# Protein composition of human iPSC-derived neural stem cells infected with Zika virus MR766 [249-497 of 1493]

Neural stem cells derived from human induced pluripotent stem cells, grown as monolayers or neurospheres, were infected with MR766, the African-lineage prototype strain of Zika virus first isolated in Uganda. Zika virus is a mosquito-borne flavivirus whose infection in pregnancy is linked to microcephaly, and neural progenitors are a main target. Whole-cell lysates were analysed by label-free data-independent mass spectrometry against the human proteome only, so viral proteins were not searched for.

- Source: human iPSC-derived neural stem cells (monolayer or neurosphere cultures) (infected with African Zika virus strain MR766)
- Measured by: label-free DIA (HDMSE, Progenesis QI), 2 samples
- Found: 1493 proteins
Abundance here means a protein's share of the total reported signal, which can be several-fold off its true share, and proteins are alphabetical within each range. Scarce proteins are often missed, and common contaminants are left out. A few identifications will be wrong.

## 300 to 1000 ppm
- ACAT2 – Acetyl-CoA acetyltransferase, cytosolic
- ACOT7 – Cytosolic acyl coenzyme A thioester hydrolase
- ACP1 – Low molecular weight phosphotyrosine protein phosphatase
- ACTN4 – Alpha-actinin-4
- ADH5 – Alcohol dehydrogenase class-3
- ADISSP – Adipose-secreted signaling protein
- AKR1B1 – Aldo-keto reductase family 1 member B1
- ANXA5 – Annexin A5
- AP2A2 – AP-2 complex subunit alpha-2
- API5 – Apoptosis inhibitor 5
- AQP4 – Aquaporin-4
- ARHGDIA – Rho GDP-dissociation inhibitor 1
- ARL3 – ADP-ribosylation factor-like protein 3
- ATIC – Bifunctional purine biosynthesis protein ATIC
- ATP5F1C – ATP synthase F(1) complex subunit gamma, mitochondrial
- ATP5F1D – ATP synthase F(1) complex subunit delta, mitochondrial
- ATP5ME – ATP synthase F(0) complex subunit e, mitochondrial
- ATP5PO – ATP synthase peripheral stalk subunit OSCP, mitochondrial
- BASP1 – Brain acid soluble protein 1
- BLK – Tyrosine-protein kinase Blk
- BLTP3A – Bridge-like lipid transfer protein family member 3A
- CAP1/CAP2 – Adenylyl cyclase-associated protein 1
- CAPZA1 – F-actin-capping protein subunit alpha-1
- CARHSP1 – Calcium-regulated heat-stable protein 1
- CARM1 – Histone-arginine methyltransferase CARM1
- CASP7 – Caspase-7
- CAVIN2 – Caveolae-associated protein 2
- CBX3 – Chromobox protein homolog 3
- CBX5 – Chromobox protein homolog 5
- CCAR2 – Cell cycle and apoptosis regulator protein 2
- CCDC144A – Coiled-coil domain-containing protein 144A
- CCT3 – T-complex protein 1 subunit gamma
- CDK1 – Cyclin-dependent kinase 1
- CFAP58 – Cilia- and flagella-associated protein 58
- CLCC1 – Chloride channel CLIC-like protein 1
- CLTC – Clathrin heavy chain 1
- CNDP2 – Cytosolic non-specific dipeptidase
- CNN3 – Calponin-3
- COPA – Coatomer subunit alpha
- CPSF6 – Cleavage and polyadenylation specificity factor subunit 6
- CSE1L – Exportin-2
- CSTB – Cystatin-B
- DBN1 – Drebrin
- DCLK2 – Serine/threonine-protein kinase DCLK2
- DDX1 – ATP-dependent RNA helicase DDX1
- DDX17 – Probable ATP-dependent RNA helicase DDX17
- DDX39B – Spliceosome RNA helicase DDX39B
- DDX5 – Probable ATP-dependent RNA helicase DDX5
- DHX15 – ATP-dependent RNA helicase DHX15
- DNAAF8 – Dynein axonemal assembly factor 8
- DNM1L – Dynamin-1-like protein
- DPYSL3 – Dihydropyrimidinase-related protein 3
- DPYSL4 – Dihydropyrimidinase-related protein 4
- DYNC1H1 – Cytoplasmic dynein 1 heavy chain 1
- DYNC1I2 – Cytoplasmic dynein 1 intermediate chain 2
- ECHS1 – Enoyl-CoA hydratase, mitochondrial
- EEF1A1P5 – Putative elongation factor 1-alpha-like 3
- EEF1B2 – Elongation factor 1-beta
- EEF1D – Elongation factor 1-delta
- EEF1G – Elongation factor 1-gamma
- EIF3CL/EIF3C – Eukaryotic translation initiation factor 3 subunit C-like protein
- EIF3G – Eukaryotic translation initiation factor 3 subunit G
- EIF3H – Eukaryotic translation initiation factor 3 subunit H
- EIF4G2 – Eukaryotic translation initiation factor 4 gamma 2
- EIF5A/EIF5AL1 – Eukaryotic translation initiation factor 5A-1
- ELAVL1 – ELAV-like protein 1
- ENKD1 – Enkurin domain-containing protein 1
- ERH – Enhancer of rudimentary homolog
- ETFA – Electron transfer flavoprotein subunit alpha, mitochondrial
- FABP5/FABP5P3 – Fatty acid-binding protein 5
- FAU – Ubiquitin-like FUBI-ribosomal protein eS30 fusion protein
- FDPS – Farnesyl pyrophosphate synthase
- FKBP10 – Peptidyl-prolyl cis-trans isomerase FKBP10
- FKBP6 – Inactive peptidyl-prolyl cis-trans isomerase FKBP6
- G6PD – Glucose-6-phosphate 1-dehydrogenase
- GANAB – Neutral alpha-glucosidase AB
- GLO1 – Lactoylglutathione lyase
- GLUD1 – Glutamate dehydrogenase 1, mitochondrial
- GMPS – GMP synthase [glutamine-hydrolyzing]
- GPC6/GPC4 – Glypican-6
- GPI – Glucose-6-phosphate isomerase
- H2AX/H2AC1 – Histone H2AX
- H2AZ1/H2AZ2 – Histone H2A.Z
- H2BC11 – Histone H2B type 1-J
- HACD3 – Very-long-chain (3R)-3-hydroxyacyl-CoA dehydratase 3
- HDAC2/HDAC1 – Histone deacetylase 2
- HMGB2 – High mobility group protein B2
- HNRNPC/HNRNPCL2/HNRNPCL3/… – Heterogeneous nuclear ribonucleoproteins C1/C2
- HNRNPD – Heterogeneous nuclear ribonucleoprotein D0
- HNRNPF – Heterogeneous nuclear ribonucleoprotein F
- HP1BP3 – Heterochromatin protein 1-binding protein 3
- HPCA – Neuron-specific calcium-binding protein hippocalcin
- HSD17B4 – Peroxisomal multifunctional enzyme type 2
- HSPA1A/HSPA1B – Heat shock 70 kDa protein 1A
- HSPA4 – Heat shock 70 kDa protein 4
- IARS1 – Isoleucine--tRNA ligase, cytoplasmic
- IDH1 – Isocitrate dehydrogenase [NADP] cytoplasmic
- IDH2 – Isocitrate dehydrogenase [NADP], mitochondrial
- IGF2BP2 – Insulin-like growth factor 2 mRNA-binding protein 2
- ILF3 – Interleukin enhancer-binding factor 3
- IMPDH2 – Inosine-5'-monophosphate dehydrogenase 2
- IPO5 – Importin-5
- IQCA1L – IQ and AAA domain-containing protein 1-like
- KIAA1614 – Uncharacterized protein KIAA1614
- LAMP1 – Lysosome-associated membrane glycoprotein 1
- LARS1 – Leucine--tRNA ligase, cytoplasmic
- LCP1 – Plastin-2
- LDHAL6A – L-lactate dehydrogenase A-like 6A
- LIN28A – Protein lin-28 homolog A
- LRFN1 – Leucine-rich repeat and fibronectin type III domain-containing protein 1
- MAP4 – Microtubule-associated protein 4
- MAPRE1 – Microtubule-associated protein RP/EB family member 1
- MARCKS – Myristoylated alanine-rich C-kinase substrate
- MCM4 – DNA replication licensing factor MCM4
- MPO – Myeloperoxidase
- MPST – 3-mercaptopyruvate sulfurtransferase
- MSH2 – DNA mismatch repair protein Msh2
- MSN – Moesin
- MTHFD1 – C-1-tetrahydrofolate synthase, cytoplasmic
- MYH9 – Myosin-9
- NAA10 – N-alpha-acetyltransferase 10
- NCBP1 – Nuclear cap-binding protein subunit 1
- NEFM – Neurofilament medium polypeptide
- NONO – Non-POU domain-containing octamer-binding protein
- NPC2 – NPC intracellular cholesterol transporter 2
- NXN – Nucleoredoxin
- OLA1 – Obg-like ATPase 1
- OTUB1 – Ubiquitin thioesterase OTUB1
- OTUD7A – OTU domain-containing protein 7A
- P4HB – Protein disulfide-isomerase
- PA2G4 – Proliferation-associated protein 2G4
- PABPC1L – Polyadenylate-binding protein 1-like
- PABPC4 – Polyadenylate-binding protein 4
- PARK7 – Parkinson disease protein 7
- PARP1 – Poly [ADP-ribose] polymerase 1
- PCBP1 – Poly(rC)-binding protein 1
- PCBP2 – Poly(rC)-binding protein 2
- PCBP3 – Poly(rC)-binding protein 3
- PFKP – ATP-dependent 6-phosphofructokinase, platelet type
- PFN2 – Profilin-2
- PGRMC1 – Membrane-associated progesterone receptor component 1
- PHB2/GOLGA8A/GOLGA6A – Prohibitin-2
- PHGDH – D-3-phosphoglycerate dehydrogenase
- PKLR – Pyruvate kinase PKLR
- PPA1 – Inorganic pyrophosphatase
- PPA2 – Inorganic pyrophosphatase 2, mitochondrial
- PRDX3 – Thioredoxin-dependent peroxide reductase, mitochondrial
- PSAP – Prosaposin
- PSIP1 – PC4 and SFRS1-interacting protein
- PSMA2 – Proteasome subunit alpha type-2
- PSMA5 – Proteasome subunit alpha type-5
- PSMA6 – Proteasome subunit alpha type-6
- PSMB6 – Proteasome subunit beta type-6
- PSMC2 – 26S proteasome regulatory subunit 7
- PSMD11 – 26S proteasome non-ATPase regulatory subunit 11
- PSMD2 – 26S proteasome non-ATPase regulatory subunit 2
- PTBP2 – Polypyrimidine tract-binding protein 2
- PTPA – Serine/threonine-protein phosphatase 2A activator
- PUF60 – Poly(U)-binding-splicing factor PUF60
- PUS7 – Pseudouridylate synthase 7 homolog
- RAB6A – Ras-related protein Rab-6A
- RARS1 – Arginine--tRNA ligase, cytoplasmic
- RBM39 – RNA-binding protein 39
- RCN1 – Reticulocalbin-1
- RDX – Radixin
- RHOA/RHOB – Transforming protein RhoA
- RPL11 – Large ribosomal subunit protein uL5
- RPL13 – Large ribosomal subunit protein eL13
- RPL17 – Large ribosomal subunit protein uL22
- RPL18 – Large ribosomal subunit protein eL18
- RPL18A – Large ribosomal subunit protein eL20
- RPL22 – Large ribosomal subunit protein eL22
- RPL23 – Large ribosomal subunit protein uL14
- RPL26 – Large ribosomal subunit protein uL24
- RPL27A – Large ribosomal subunit protein uL15
- RPL28 – Large ribosomal subunit protein eL28
- RPL29 – Large ribosomal subunit protein eL29
- RPL3 – Large ribosomal subunit protein uL3
- RPL31 – Large ribosomal subunit protein eL31
- RPL35 – Large ribosomal subunit protein uL29
- RPL36 – Large ribosomal subunit protein eL36
- RPL4 – Large ribosomal subunit protein uL4
- RPL6 – Large ribosomal subunit protein eL6
- RPL7A – Large ribosomal subunit protein eL8
- RPL8 – Large ribosomal subunit protein uL2
- RPL9 – Large ribosomal subunit protein uL6
- RPLP0 – Large ribosomal subunit protein uL10
- RPN1 – Dolichyl-diphosphooligosaccharide--protein glycosyltransferase subunit 1
- RPN2 – Dolichyl-diphosphooligosaccharide--protein glycosyltransferase subunit 2
- RPS10/RPS10P5 – Small ribosomal subunit protein eS10
- RPS13 – Small ribosomal subunit protein uS15
- RPS15A – Small ribosomal subunit protein uS8
- RPS17 – Small ribosomal subunit protein eS17
- RPS19 – Small ribosomal subunit protein eS19
- RPS20 – Small ribosomal subunit protein uS10
- RPS23 – Small ribosomal subunit protein uS12
- RPS7 – Small ribosomal subunit protein eS7
- RPS9 – Small ribosomal subunit protein uS4
- RUVBL1 – RuvB-like 1
- RUVBL2 – RuvB-like 2
- SAE1 – SUMO-activating enzyme subunit 1
- SARNP – SAP domain-containing ribonucleoprotein
- SEPTIN2 – Septin-2
- SEPTIN9 – Septin-9
- SF3B1 – Splicing factor 3B subunit 1
- SF3B2 – Splicing factor 3B subunit 2
- SGTA – Small glutamine-rich tetratricopeptide repeat-containing protein alpha
- SHMT2 – Serine hydroxymethyltransferase, mitochondrial
- SLC25A3 – Solute carrier family 25 member 3
- SLC25A6 – ADP/ATP translocase 3
- SNRPD2 – Small nuclear ribonucleoprotein Sm D2
- SNRPE – Small nuclear ribonucleoprotein E
- SNU13 – NHP2-like protein 1
- SPEG/NKX6-3/SDR42E2/… – Striated muscle preferentially expressed protein kinase
- SPTAN1 – Spectrin alpha chain, non-erythrocytic 1
- SPTBN1 – Spectrin beta chain, non-erythrocytic 1
- SRI – Sorcin
- SRP14 – Signal recognition particle 14 kDa protein
- SRP9 – Signal recognition particle 9 kDa protein
- SRSF3 – Serine/arginine-rich splicing factor 3
- SRSF7 – Serine/arginine-rich splicing factor 7
- SRSF9 – Serine/arginine-rich splicing factor 9
- SSB – Lupus La protein
- ST13/ST13P5 – Hsc70-interacting protein
- STOX1 – Storkhead-box protein 1
- SUB1 – Activated RNA polymerase II transcriptional coactivator p15
- SUPT16H – FACT complex subunit SPT16
- SYNCRIP – Heterogeneous nuclear ribonucleoprotein Q
- TARDBP – TAR DNA-binding protein 43
- TCEAL3 – Transcription elongation factor A protein-like 3
- TIAL1 – Nucleolysin TIAR
- TLN1 – Talin-1
- TPM3 – Tropomyosin alpha-3 chain
- TPR – Nucleoprotein TPR
- TRIM28 – Transcription intermediary factor 1-beta
- TUBB4A – Tubulin beta-4A chain
- TUFM – Elongation factor Tu, mitochondrial
- TXN – Thioredoxin
- UBE2D1 – Ubiquitin-conjugating enzyme E2 D1
- UBE2D3/UBE2D2/UBE2D4 – Ubiquitin-conjugating enzyme E2 D3
- UBE2L3 – Ubiquitin-conjugating enzyme E2 L3
- UBE2N/UBE2NL – Ubiquitin-conjugating enzyme E2 N
- UBE2V1 – Ubiquitin-conjugating enzyme E2 variant 1
- UCHL1 – Ubiquitin carboxyl-terminal hydrolase isozyme L1
- USP5 – Ubiquitin carboxyl-terminal hydrolase 5
- USP7 – Ubiquitin carboxyl-terminal hydrolase 7
- UTS2 – Urotensin-2
- YBX1/YBX2/LIN28B – Y-box-binding protein 1
- YWHAQ – 14-3-3 protein theta